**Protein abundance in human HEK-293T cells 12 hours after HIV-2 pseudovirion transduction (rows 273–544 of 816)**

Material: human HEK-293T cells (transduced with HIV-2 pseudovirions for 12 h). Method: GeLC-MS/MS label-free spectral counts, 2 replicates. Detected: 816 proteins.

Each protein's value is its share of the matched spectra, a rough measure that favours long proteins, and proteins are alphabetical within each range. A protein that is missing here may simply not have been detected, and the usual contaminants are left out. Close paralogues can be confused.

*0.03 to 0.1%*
- ACACA
- ACLY
- ACO2
- ACP1
- ACTR3
- ADAR
- ADRM1
- AGK
- AIFM1
- AIMP1
- AIP
- ALDH18A1
- AMPD2
- ANP32B
- ANXA5
- AP3D1
- APEH
- APEX1
- API5
- ARHGDIA
- ATP5PO
- ATP6V1G1
- ATXN2L
- BAX
- BCAP31
- BCAS2
- BCLAF1
- BYSL
- CAND1
- CANX
- CBX3
- CCDC86
- CHD4
- CHTOP
- CKAP4
- CNPY2
- COA3
- COPS3
- CORO1B
- CORO1C
- COX4I1
- COX5A
- CPS1
- CPSF7
- CROCC
- CSDE1
- CSTF2
- CTTN
- CYCS
- DAZAP1
- DBN1
- DDX21
- DDX27
- DDX39B
- DHX15
- DKC1
- DNAJA1
- DNAJB1
- DNAJC7
- DSG2
- DSTN
- DYNC1I2
- EBNA1BP2
- EDC4
- EIF3D
- EIF3H
- EIF4B
- EIF4H
- EIF5B
- ELAVL1
- EMD
- EPB41L2
- ETFB
- EXOSC6
- FAF2
- FARSA
- FEN1
- FH
- FKBP10
- FKBP3
- FLNC
- FTSJ3
- G3BP1
- GADD45GIP1
- GARS1
- GART
- GCN1
- GDI2
- GIGYF2
- GLO1
- GLUD1
- GLUL
- GOT1
- GPHN
- GPI
- GSTP1
- H1-10
- H2BC18
- HEATR3
- HGS
- HIGD1A
- HINT1
- HMGB3
- HNRNPF
- HNRNPUL1
- HNRNPUL2
- HPRT1
- HSD17B10
- HSPA4
- HSPA4L
- HSPB1
- HSPE1
- HSPH1
- HTATSF1
- HUWE1
- IDH3A
- ILF2
- IMMT
- IPO5
- IRS4
- KTN1
- LETM1
- LMNA
- LRRC47
- MACROH2A1
- MAPK1
- MAT2A
- MAT2B
- MCM4
- MDH1
- MPST
- MYBBP1A
- MYL6
- NAP1L4
- NCAPD2
- NEFM
- NIFK
- NPM3
- NUP214
- NUP35
- NUP93
- NXF1
- PDCD6IP
- PDHA1
- PDHB
- PDLIM1
- PEBP1
- PFAS
- PGP
- PHB2
- POLDIP3
- PPA1
- PPIB
- PPM1G
- PRDX5
- PRKAR2A
- PRPF3
- PSMA5
- PSMA6
- PSMB6
- PSMC2
- PSMC3
- PSMD1
- PSMD2
- PSMD4
- PSPC1
- PTGES3
- QKI
- RAD50
- RAP1B
- RBBP4
- RBBP7
- RBM25
- RBM3
- RBM39
- RBM4
- RBM8A
- RCC2
- RDX
- RHOA
- RNF40
- RNH1
- RPL10
- RPL15
- RPL18A
- RPL21
- RPL22
- RPL23A
- RPL27A
- RPL31
- RPL35A
- RPL36A
- RPL9
- RPLP0
- RPLP1
- RPN1
- RPRD1A
- RPS2
- RPS21
- RPS26
- RPS29
- RPS4X
- RPS9
- RRP1
- RRP12
- RRS1
- RSL1D1
- RTCB
- RUVBL1
- SARNP
- SARS1
- SART1
- SCAMP3
- SEC22B
- SEC31A
- SEPTIN11
- SEPTIN2
- SEPTIN6
- SEPTIN7
- SEPTIN9
- SGTA
- SH3GL1
- SLC7A5
- SMC1A
- SMC2
- SMC3
- SNRNP200
- SNRNP70
- SNRPA1
- SNRPD3
- SOD1
- SRP14
- SRPRB
- SRRT
- SRSF5
- SRSF6
- SRSF7
- SRSF9
- SSB
- STRAP
- STUB1
- SUGT1
- SUPT6H
- SYNCRIP
- TARDBP
- TARS1
- TBCA
- TBCB
- TCERG1
- TFRC
- TIMM44
- TIMM50
- TMEM109
- TOMM34
- TOP1
- TTN
- TXLNA
- U2AF1
- UBA2
- UBE2M
- UBE2N
- UBR4
- UBXN1
- UCHL1
- USP5
- UTP18
- VAPB
- VAT1
- WARS1
- YLPM1
- YWHAG
- ZNF326